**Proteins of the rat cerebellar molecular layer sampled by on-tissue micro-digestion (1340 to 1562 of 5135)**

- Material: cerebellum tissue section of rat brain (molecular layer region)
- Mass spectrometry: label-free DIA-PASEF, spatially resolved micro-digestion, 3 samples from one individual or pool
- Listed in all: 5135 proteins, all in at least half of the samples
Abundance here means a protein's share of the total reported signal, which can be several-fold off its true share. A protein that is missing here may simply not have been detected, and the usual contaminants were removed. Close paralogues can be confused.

rank	gene_name	protein_name	amount (ppm)
1340	Akt3	RAC-gamma serine/threonine-protein kinase	84
1341	Dgkz	Diacylglycerol kinase zeta	84
1342	Sh3gl1	Endophilin-A2	84
1343	Csdc2	Cold shock domain-containing protein C2	84
1344	Prkcb	Protein kinase C beta type	84
1345	Rabggtb	Geranylgeranyl transferase type-2 subunit beta	84
1346	Cul3	Cullin-3	84
1347	Nolc1	Nucleolar and coiled-body phosphoprotein 1	84
1348	Ndufa1		84
1349	Psmb3	Proteasome subunit beta type-3	84
1350	Mark2	Serine/threonine-protein kinase MARK2	84
1351	Hip1r	Huntingtin-interacting protein 1-related protein	84
1352	Baiap2	BAR/IMD domain-containing adapter protein 2	84
1353	Eipr1	EARP and GARP complex-interacting protein 1	83
1354	Csnk2a2	Casein kinase II subunit alpha	83
1355	Acyp1	acylphosphatase	83
1356	Cd99	Cd99 protein	83
1357	Nudc	Nuclear migration protein nudC	83
1358	Fyn	Tyrosine-protein kinase Fyn	83
1359	Dbndd2		83
1360	Nadk2	NAD kinase 2, mitochondrial	83
1361	Sik3	Serine/threonine-protein kinase SIK3	83
1362	Drg2	Developmentally-regulated GTP-binding protein 2	83
1363	Prkg1	Protein kinase cGMP-dependent 1	83
1364	Mccc1	Methylcrotonoyl-CoA carboxylase subunit alpha, mitochondrial	83
1365	Hdgf	Hepatoma-derived growth factor	82
1366	Lysmd2	LysM and putative peptidoglycan-binding domain-containing protein 2	82
1367	Adam23	ADAM metallopeptidase domain 23	82
1368	Ttn	Titin	82
1369	Kcnc1	Voltage-gated potassium channel KCNC1	82
1370	Rab5a	Ras-related protein Rab-5A	82
1371	Abca8a	ATP-binding cassette, subfamily A (ABC1), member 8a	81
1372	Ckap4	Cytoskeleton-associated protein 4	81
1373	Klc1	Kinesin light chain 1	81
1374	Coa3	Cytochrome c oxidase assembly factor 3	81
1375	Eif3a	Eukaryotic translation initiation factor 3 subunit A	81
1376	Ccdc92	RCG21703, isoform CRA_a	81
1377	L2hgdh	L-2-hydroxyglutarate dehydrogenase, mitochondrial	81
1378	Scfd1	Sec1 family domain-containing protein 1	81
1379	Uba2	SUMO-activating enzyme subunit 2	81
1380	Eef1d	Elongation factor 1-delta	81
1381	Mgll	Monoglyceride lipase	81
1382	rCG_27939	aldose reductase	81
1383	Rdh14	Retinol dehydrogenase 14	80
1384	Mpi	Mannose-6-phosphate isomerase	80
1385	Epn1	Epsin-1	80
1386	Cul4b	Cullin-4B	80
1387	Arcn1	Coatomer subunit delta	80
1388	Ube2l3	E2 ubiquitin-conjugating enzyme	80
1389	Tpp1	Tripeptidyl-peptidase 1	80
1390	Plxnb1	Plexin-B1	80
1391	Appl1	Adaptor protein, phosphotyrosine interacting with PH domain and leucine zipper 1	80
1392	Prrt1	Proline-rich transmembrane protein 1	80
1393	Itm2c	Integral membrane protein 2C	79
1394	Ccdc22	Coiled-coil domain-containing protein 22	79
1395	Elavl4	ELAV-like protein 4	79
1396	Phospho1	Phosphoethanolamine/phosphocholine phosphatase	79
1397	Lcmt1	Leucine carboxyl methyltransferase 1	79
1398	Slc32a1	Vesicular inhibitory amino acid transporter	79
1399	Trmt112	Multifunctional methyltransferase subunit TRM112-like protein	79
1400	Camk2g	Calcium/calmodulin-dependent protein kinase type II subunit gamma	79
1401	Plcb1	1-phosphatidylinositol 4,5-bisphosphate phosphodiesterase beta-1	79
1402	Naxe	NAD(P)H-hydrate epimerase	79
1403	Cacnb4	Voltage-dependent L-type calcium channel subunit beta-4	79
1404	Sarm1	NAD(+) hydrolase SARM1	79
1405	Vta1	Vacuolar protein sorting-associated protein VTA1 homolog	79
1406	Mark1	Serine/threonine-protein kinase MARK1	78
1407	Mtmr2	Phosphatidylinositol-3,5-bisphosphate 3-phosphatase MTMR2	78
1408	Sf3a3	Splicing factor 3a, subunit 3	78
1409	Atat1	Alpha-tubulin N-acetyltransferase 1	78
1410	Pcyt2	Ethanolamine-phosphate cytidylyltransferase	78
1411	Sntb1	Beta-1-syntrophin	78
1412	Hmga1	High mobility group protein HMG-I/HMG-Y	78
1413	Ddx42	ATP-dependent RNA helicase DDX42	78
1414	Exoc4	Exocyst complex component 4	78
1415	Kcnip4	Kv channel-interacting protein 4	78
1416	Tjp2	Tight junction protein 2	78
1417	Rsu1	Ras suppressor protein 1	78
1418	Src	Proto-oncogene tyrosine-protein kinase Src	78
1419	Rpl10	Large ribosomal subunit protein uL16	78
1420	Dbt	Dihydrolipoamide acetyltransferase component of pyruvate dehydrogenase complex	78
1421	Gabbr1	Gamma-aminobutyric acid type B receptor subunit 1	78
1422	Anxa7	Annexin	78
1423	Rpl36	Large ribosomal subunit protein eL36	77
1424	Ktn1	Kinectin 1	77
1425	Fnbp1	Formin-binding protein 1	77
1426	Adk	Adenosine kinase	77
1427	Txndc17	Thioredoxin domain-containing protein 17	77
1428	Ahcyl2	Adenosylhomocysteinase	77
1429	Gabarapl2	Gamma-aminobutyric acid receptor-associated protein-like 2	77
1430	Arl6ip2	ADP-ribosylation factor-like 6 interacting protein 2	77
1431	Sf3b2	Splicing factor 3b, subunit 2 (Predicted), isoform CRA_a	77
1432	Sf1	Splicing factor 1	77
1433	Cyb5b	Cytochrome b5 type B	77
1434	Grin1	Glutamate receptor ionotropic, NMDA 1	77
1435	Cttnbp2	Cortactin-binding protein 2	76
1436	Eprs1	Bifunctional glutamate/proline--tRNA ligase	76
1437	Alyref	RCG32827, isoform CRA_b	76
1438	Fkbp3	peptidylprolyl isomerase	76
1439	Rprd1b	Regulation of nuclear pre-mRNA domain-containing protein	76
1440	Csad	Cysteine sulfinic acid decarboxylase	76
1441	Nptx1	Neuronal pentraxin-1	76
1442	Gad1	Glutamate decarboxylase 1	76
1443	Nit2	Omega-amidase NIT2	76
1444	Ndufs8	NADH dehydrogenase [ubiquinone] iron-sulfur protein 8, mitochondrial	76
1445	Jup	Junction plakoglobin	76
1446	Nckipsd	NCK interacting protein with SH3 domain	76
1447	Hdac1	Histone deacetylase 1	76
1448	Cdipt	CDP-diacylglycerol--inositol 3-phosphatidyltransferase	75
1449	Tmem263	Transmembrane protein 263	75
1450	Dlgap4	Disks large-associated protein 4	75
1451	Alg2	Alpha-1,3/1,6-mannosyltransferase ALG2	75
1452	Dynlrb1	Dynein light chain roadblock-type 1	75
1453	Uqcrh	Cytochrome b-c1 complex subunit 6, mitochondrial	75
1454	Acadm	Medium-chain specific acyl-CoA dehydrogenase, mitochondrial	75
1455	Krt222	RCG34143	75
1456	Kif21a	Kinesin family member 21A	75
1457	Lrrc47	Leucine rich repeat containing 47	75
1458	Ctnna1	Catenin alpha-1	75
1459	Dhrs7	Dehydrogenase/reductase 7	75
1460	Ruvbl2	RuvB-like helicase	75
1461	Cplx2	Complexin-2	74
1462	Ndrg1	Protein NDRG1	74
1463	Lrp1	Prolow-density lipoprotein receptor-related protein 1	74
1464	Paics	Bifunctional phosphoribosylaminoimidazole carboxylase/phosphoribosylaminoimidazole succinocarboxamide synthetase	74
1465	Farsb	Phenylalanine--tRNA ligase beta subunit	74
1466	Mat2b	Methionine adenosyltransferase 2 subunit beta	74
1467	Hibch	3-hydroxyisobutyryl-CoA hydrolase, mitochondrial	74
1468	Lonp1	Lon protease homolog, mitochondrial	74
1469	Vps26a	Vacuolar protein sorting-associated protein 26A	74
1470	Atad1	Outer mitochondrial transmembrane helix translocase	74
1471	Ermn	Ermin	74
1472	Rdx	Radixin	73
1473	Gnl1	Guanine nucleotide-binding protein-like 1	73
1474	Cpsf7	Cleavage and polyadenylation specificity factor subunit 7	73
1475	Huwe1	E3 ubiquitin-protein ligase HUWE1	73
1476	Pfkl	ATP-dependent 6-phosphofructokinase, liver type	73
1477	Kcna1	Potassium voltage-gated channel subfamily A member 1	73
1478	Lpgat1	Lysophosphatidylglycerol acyltransferase 1	73
1479	Gsn	Gelsolin	73
1480	Gpd1l	Glycerol-3-phosphate dehydrogenase [NAD(+)]	73
1481	Rab23	Ras-related protein Rab-23	73
1482	Srgap3	SLIT-ROBO Rho GTPase activating protein 3	73
1483	Tom1	Target of myb1 membrane trafficking protein	73
1484	Sparcl1	SPARC-like protein 1	73
1485	Gng12	Guanine nucleotide-binding protein subunit gamma	73
1486	Rbfox2	RNA binding protein fox-1 homolog 2	72
1487	Bcat1	Branched-chain-amino-acid aminotransferase, cytosolic	72
1488	Tagln2	Transgelin-2	72
1489	Rpl13	Large ribosomal subunit protein eL13	72
1490	Efr3b		72
1491	Psap	Prosaposin	72
1492	Dnpep	Aspartyl aminopeptidase	72
1493	Akap2	A-kinase anchor protein 2	72
1494	C1qbp	Complement component 1 Q subcomponent-binding protein, mitochondrial	72
1495	Cdh2	Cadherin-2	72
1496	Numb	Protein numb homolog	71
1497	Txnl1	Thioredoxin-like protein 1	71
1498	Slc8a1	Sodium/calcium exchanger 1	71
1499	Ppp1r12a	Protein phosphatase 1 regulatory subunit 12A	71
1500	Rps15a-ps3		71
1501	Lamb2	Laminin subunit beta-2	71
1502	Me2	Malic enzyme	71
1503	Tnc	Tenascin	71
1504	Ndufs5	NADH dehydrogenase [ubiquinone] iron-sulfur protein 5	71
1505	Larp1	La ribonucleoprotein 1, translational regulator	71
1506	Sptbn4	Spectrin, beta, non-erythrocytic 4	71
1507	Agfg1	Arf-GAP domain and FG repeat-containing protein 1	71
1508	Golga7b	Similar to golgi autoantigen, golgin subfamily a, 7	71
1509	Rlbp1	Retinaldehyde-binding protein 1	70
1510	Ppp2r5d	Serine/threonine-protein phosphatase 2A 56 kDa regulatory subunit	70
1511	Tjp1	Tight junction protein ZO-1	70
1512	Ubl4a	Ubiquitin-like protein 4A	70
1513	Myo18a	Unconventional myosin-XVIIIa	70
1514	Snph	Syntaphilin	70
1515	Ube2k	Ubiquitin-conjugating enzyme E2 K	70
1516	Strn	Striatin	70
1517	Nudcd2	NudC domain-containing protein 2	70
1518	Anks1b	Ankyrin repeat and sterile alpha motif domain-containing protein 1B	70
1519	Hnrnpf	Heterogeneous nuclear ribonucleoprotein F	70
1520	Tmem33	Transmembrane protein 33	70
1521	Prkce	Protein kinase C epsilon type	70
1522	Snx4	Sorting nexin-4	70
1523	Fgb	Fibrinogen beta chain	70
1524	Cyb5r1	NADH-cytochrome b5 reductase 1	69
1525	Tbc1d24	TBC1 domain family member 24	69
1526	Eif3j	Eukaryotic translation initiation factor 3 subunit J	69
1527	Lamp2	Lysosome-associated membrane glycoprotein 2	69
1528	Cops7a	COP9 signalosome subunit 7A	69
1529	Uba3	NEDD8-activating enzyme E1 catalytic subunit	69
1530	Nceh1	Neutral cholesterol ester hydrolase 1	69
1531	Cryab	Alpha-crystallin B chain	69
1532	Rtca	RNA 3'-terminal phosphate cyclase	69
1533	Dync1i2	Cytoplasmic dynein 1 intermediate chain 2	69
1534	Hsdl2	Hydroxysteroid dehydrogenase-like protein 2	69
1535	Chmp5	Charged multivesicular body protein 5	69
1536	Arfgap1	ADP-ribosylation factor GTPase-activating protein 1	68
1537	Gfm1	Elongation factor G, mitochondrial	68
1538	Phf5a	PHD finger-like domain-containing protein 5A	68
1539	Gpd2	Glycerol-3-phosphate dehydrogenase, mitochondrial	68
1540	Tsc22d3	TSC22 domain family protein 3	68
1541	Fyttd1	UAP56-interacting factor	68
1542	Mtx1	Metaxin-1	68
1543	Fis1	Mitochondrial fission 1 protein	68
1544	Cat	Catalase	68
1545	Ptma	Prothymosin alpha	68
1546	Stoml2	Stomatin-like protein 2, mitochondrial	67
1547	Fgf12	Fibroblast growth factor 12	67
1548	Kctd8	Potassium channel tetramerisation domain containing 8 (Predicted)	67
1549	Ociad1	OCIA domain-containing protein 1	67
1550	Nherf2	Na(+)/H(+) exchange regulatory cofactor NHE-RF2	67
1551	Gfus	GDP-L-fucose synthase	67
1552	Ddx46	Probable ATP-dependent RNA helicase DDX46	67
1553	Atxn2l	Ataxin 2-like	67
1554	Gsk3a	Glycogen synthase kinase-3 alpha	67
1555	Ap1g1	AP-1 complex subunit gamma	67
1556	Nck1	Cytoplasmic protein	67
1557	Flna	Filamin, alpha (Predicted), isoform CRA_a	67
1558	Cep170	Centrosomal protein of 170 kDa	67
1559	Car7	Carbonic anhydrase	66
1560	Plg	Plasminogen	66
1561	Hspa12b	Heat shock protein family A (Hsp70) member 12B	66
1562	Isca1	Iron-sulfur cluster assembly 1 homolog, mitochondrial	66